BUB3-interacting and GLEBS motif-containing protein ZNF207 (Znf207), Mus musculus (entries 1 to 171 of 342)

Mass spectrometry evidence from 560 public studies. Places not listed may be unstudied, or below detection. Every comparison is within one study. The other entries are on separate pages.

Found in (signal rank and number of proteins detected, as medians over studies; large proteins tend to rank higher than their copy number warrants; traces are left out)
  forebrain excitatory neurons; rank 260 of 4700 (1 study)
  marginal zone B cells; rank 340 of 4900 (1 study)
  splenic marginal zone B cells; rank 340 of 4900 (1 study)
  lung adenocarcinoma cells; rank 370 of 5500 (1 study)
  femur; rank 470 of 6200 (1 study)
  forearm bone; rank 510 of 6400 (1 study)
  pancreatic cancer cells; rank 560 of 7100 (1 study)
  pelvis; rank 590 of 6100 (1 study)
  mast cells; rank 640 of 6600 (1 study)
  BMA3.1A7 cells; rank 590 of 5500 (1 study)
  hepatoma cells; rank 750 of 8600 (1 study)
  embryonic cerebral cortex; rank 640 of 6200 (2 studies, 590 to 690)
  microglia; rank 720 of 6100 (8 studies, middle half 650 to 2100)
  pluripotent stem cells; rank 780 of 7000 (1 study)
  MEF cells; rank 700 of 5100 (1 study)
  intestinal epithelial cells; rank 830 of 7300 (1 study)
  CD4+ T cells; rank 830 of 6600 (8 studies, middle half 620 to 1100)
  thymus; rank 920 of 7800 (3 studies, 870 to 1700)
  MutuDC cells; rank 870 of 6400 (1 study)
  neural stem cells; rank 690 of 4000 (3 studies, 310 to 2000)
  large intestine; rank 930 of 7300 (1 study)
  kidney glomerulus; rank 1000 of 8800 (1 study)
  spleen B cells; rank 880 of 5900 (2 studies, 800 to 970)
  Hoxb8 progenitor cells; rank 790 of 4800 (1 study)
  small intestine; rank 900 of 6000 (2 studies, 600 to 1200)
  muscle stem cells; rank 910 of 5900 (2 studies, 730 to 1100)
  activated B cells; rank 1100 of 7800 (2 studies, 960 to 1100)
  blood progenitor cells; rank 1100 of 8300 (1 study)
  CD8+ T cells; rank 980 of 6500 (15 studies, middle half 840 to 1300)
  Pfa1 cells; rank 780 of 4100 (1 study)
  C2C12 cells; rank 1000 of 7200 (1 study)
  naive CD8+ T cells; rank 850 of 4700 (2 studies, 730 to 970)
  calvaria; rank 840 of 4600 (1 study)
  BV-2 cells; rank 990 of 6000 (5 studies, 620 to 1600)
  activated splenocytes; rank 910 of 5000 (1 study)
  bone marrow pro/pre-B cells; rank 840 of 4200 (1 study)
  round spermatids; rank 1000 of 6100 (2 studies, 840 to 1200)
  pre-B cells; rank 730 of 3000 (2 studies, 560 to 890)
  spleen T cells; rank 770 of 3300 (1 study)
  AML12 cells; rank 860 of 4100 (3 studies, 830 to 1500)
  AML cells; rank 1000 of 5600 (1 study)
  paw skin; rank 1100 of 6900 (2 studies, 1000 to 1200)
  primary neurons; rank 1300 of 9200 (1 study)
  bEnd.3 cells; rank 1000 of 5300 (2 studies, 890 to 1200)
  neocortex; rank 1000 of 5100 (1 study)
  fetal liver HSPCs; rank 860 of 3800 (1 study)
  γδT17 cells; rank 1100 of 6100 (1 study)
  J774A.1 cells; rank 1100 of 5900 (1 study)
  small cell lung cancer cells; rank 1100 of 5700 (1 study)
  spleen; rank 1200 of 7000 (10 studies, middle half 930 to 1600)
  Neuro-2a cells; rank 1100 of 5200 (4 studies, 840 to 1200)
  neuroblastoma tumor; rank 1300 of 8200 (2 studies, 920 to 1800)
  intestinal crypts; rank 950 of 4100 (1 study)
  lineage-negative bone marrow cells; rank 940 of 4000 (1 study)
  leukemia stem cells; rank 1200 of 6100 (2 studies, 830 to 1500)
  spinal cord stem cell cultures; rank 1100 of 4900 (1 study)
  lung tumor; rank 1100 of 5000 (2 studies, 810 to 1300)
  peritoneal macrophages; rank 1300 of 6800 (1 study)
  bone marrow inflammatory monocytes; rank 1200 of 6700 (1 study)
  T cells; rank 1100 of 5100 (4 studies, 650 to 1600)
  ovary; rank 1300 of 6900 (2 studies, 670 to 1900)
  retinal progenitor cells; rank 1100 of 4700 (1 study)
  pancreatic epithelial cells; rank 1100 of 5400 (1 study)
  mammary tumor cells; rank 830 of 2800 (2 studies, 660 to 990)
  cardiac outflow tract; rank 1200 of 6200 (1 study)
  natural killer cells; rank 1100 of 4600 (2 studies, 930 to 1200)
  hematopoietic progenitor cells; rank 1300 of 6600 (1 study)
  neural progenitor cells; rank 780 of 2400 (3 studies, 660 to 990)
  splenic red pulp macrophages; rank 1300 of 6400 (1 study)
  cultured microglia; rank 1400 of 7000 (1 study)
  embryonic stem cells; rank 1100 of 4900 (26 studies, middle half 870 to 1400)
  bone marrow; rank 1300 of 6200 (3 studies, 960 to 2400)
  somites; rank 1400 of 7500 (1 study)
  cerebellum; rank 1300 of 6300 (6 studies, 980 to 1700)
  RAW264.7 cells (Mus musculus with Streptococcus suis); rank 880 of 2800 (1 study)
  retina; rank 1100 of 4500 (11 studies, middle half 810 to 1400)
  pancreatic islets; rank 1300 of 5700 (6 studies, 810 to 3100)
  anterior presomitic mesoderm; rank 1500 of 7500 (1 study)
  posterior presomitic mesoderm; rank 1500 of 7400 (1 study)
  bone marrow neutrophils; rank 1100 of 4100 (2 studies, 720 to 1500)
  intestine; rank 1300 of 6000 (4 studies, 1100 to 1900)
  peritoneal exudate cells; rank 1200 of 4700 (1 study)
  IMG microglial cells; rank 1500 of 7700 (2 studies, 1100 to 1900)
  embryonic fibroblasts; rank 1200 of 5000 (25 studies, middle half 920 to 1600)
  naive CD4+ T cells; rank 1100 of 3800 (3 studies, 270 to 1600)
  glomerulus; rank 1400 of 6200 (4 studies, 860 to 2000)
  spermatocytes; rank 1500 of 7000 (1 study)
  jejunum; rank 1300 of 5400 (3 studies, 1200 to 2500)
  subcutaneous white adipose tissue; rank 1400 of 6100 (3 studies, 1400 to 2100)
  mammary xenograft tumor (Homo sapiens with Mus musculus); rank 1600 of 8100 (1 study)
  MPC3 cells; rank 900 of 2500 (1 study)
  preMegE bone marrow progenitors; rank 1200 of 4200 (1 study)
  cortical cultures; rank 940 of 2700 (2 studies, 540 to 1300)
  cortical projection neurons; rank 690 of 1400 (1 study)
  dentate gyrus granule cell layer; rank 1100 of 3700 (1 study)
  gonadal adipose tissue; rank 1500 of 6400 (1 study)
  Renca cells; rank 560 of 920 (1 study)
  immortalized bone marrow-derived macrophages; rank 1200 of 4400 (5 studies, 1000 to 1400)
  head; rank 1400 of 5800 (1 study)
  cytotoxic T cells; rank 1500 of 6600 (5 studies, 1400 to 1800)
  cortical GFP-negative cells; rank 1200 of 3900 (2 studies, 1100 to 1300)
  stomach; rank 1700 of 7700 (3 studies, 1200 to 3200)
  spermatogonia; rank 1500 of 5900 (2 studies, 1400 to 1600)
  RAW264.7 cells; rank 1400 of 5100 (4 studies, 770 to 2000)
  GT1-7 cells; rank 1300 of 4200 (1 study)
  primary myoblasts; rank 1400 of 5000 (2 studies, 1000 to 1700)
  neural retina; rank 1500 of 6200 (2 studies, 940 to 2100)
  MIN6 cells; rank 1500 of 5600 (2 studies, 1100 to 1900)
  CGR8 cells; rank 1500 of 6000 (1 study)
  cortical neurons; rank 1500 of 5500 (5 studies, 760 to 2600)
  renal proximal tubule cells; rank 890 of 2000 (1 study)
  astrocytes; rank 1600 of 6200 (1 study)
  NCU10K cells; rank 1200 of 3600 (1 study)
  cortical cultures (Mus musculus with Human alphaherpesvirus 1); rank 1300 of 4100 (1 study)
  NIH-3T3 cells; rank 1400 of 4900 (7 studies, 660 to 2200)
  blood myeloid cells; rank 1600 of 6000 (1 study)
  cortex; rank 1700 of 6700 (1 study)
  CLU177 cells; rank 1300 of 4100 (1 study)
  adipose tissue; rank 1700 of 6500 (1 study)
  tail tendon; rank 1000 of 2300 (1 study)
  splenic CD4+ T cells; rank 860 of 1700 (1 study)
  Th2 cells; rank 1800 of 7200 (2 studies, 900 to 2600)
  Pfa1 embryonic fibroblasts; rank 920 of 1900 (1 study)
  mIMCD-3 cells; rank 1500 of 5100 (2 studies, 1300 to 1700)
  fibroblasts; rank 1700 of 6400 (2 studies, 600 to 2800)
  testis; rank 1700 of 6600 (6 studies, 880 to 2800)
  Ba/F3 cells; rank 1500 of 4900 (3 studies, 950 to 1700)
  tendon; rank 1300 of 3600 (1 study)
  C2C12 myoblasts; rank 900 of 1700 (1 study)
  colon (Mus musculus with Citrobacter rodentium); rank 1500 of 4700 (1 study)
  colon; rank 1700 of 6100 (6 studies, 1300 to 2700)
  cancer-associated fibroblasts; rank 1700 of 5500 (1 study)
  bone marrow-derived dendritic cells; rank 1300 of 3200 (1 study)
  Hoxb8-derived neutrophils; rank 1400 of 3900 (1 study)
  Paneth cells; rank 1500 of 4600 (1 study)
  preCFU-E bone marrow progenitors; rank 1500 of 4400 (1 study)
  B cells; rank 1800 of 6000 (3 studies, 770 to 3900)
  blood basophils; rank 1400 of 3700 (1 study)
  Paneth cells (Mus musculus with Salmonella enterica); rank 1600 of 4600 (1 study)
  gastruloids; rank 1600 of 5000 (1 study)
  LM3 cells; rank 1800 of 5800 (1 study)
  lung; rank 1800 of 6300 (13 studies, middle half 1300 to 2600)
  skin; rank 1700 of 5500 (2 studies, 1600 to 1900)
  KP-1 cells; rank 1400 of 3600 (1 study)
  MH22a cells; rank 1900 of 6300 (1 study)
  calvarial osteoblasts; rank 1600 of 4800 (1 study)
  Th17 cells; rank 1600 of 4600 (2 studies, 1100 to 2100)
  kidney tubules; rank 1900 of 6100 (2 studies, 1700 to 2100)
  ileum; rank 1500 of 3800 (2 studies, 740 to 2200)
  olfactory bulb; rank 1700 of 4800 (2 studies, 1500 to 1900)
  T-cell blasts; rank 1600 of 4100 (1 study)
  gonadal white adipocytes; rank 2100 of 7600 (1 study)
  liver endothelial cells; rank 1600 of 4100 (1 study)
  cortical thymic epithelial cells; rank 1300 of 2900 (1 study)
  KPK cells; rank 1500 of 3700 (1 study)
  LLC cells; rank 1800 of 5500 (1 study)
  liver sinusoidal endothelial cells; rank 2000 of 6500 (1 study)
  pancreas; rank 2100 of 7400 (2 studies, 1900 to 2400)
  iKras PDAC cells; rank 1800 of 5100 (1 study)
  podocytes; rank 1900 of 5500 (2 studies, 1600 to 2200)
  epididymal white adipose tissue; rank 1800 of 4800 (3 studies, 1700 to 2500)
  aorta; rank 1800 of 4600 (2 studies, 1500 to 2000)
  blastocyst; rank 1700 of 4300 (4 studies, 370 to 2300)
  B16 cells; rank 2000 of 5600 (1 study)
  embryo; rank 1900 of 5400 (2 studies, 1700 to 2200)
  skin fibroblasts; rank 1900 of 5400 (1 study)
  CT26 cells; rank 1200 of 2100 (1 study)
  colon crypt stem cells; rank 1100 of 1600 (1 study)
  bone marrow-derived macrophages; rank 2100 of 6200 (8 studies, middle half 1600 to 2500)
  muscle-tendon junction; rank 1600 of 3400 (1 study)
  tenocytes; rank 2100 of 6200 (1 study)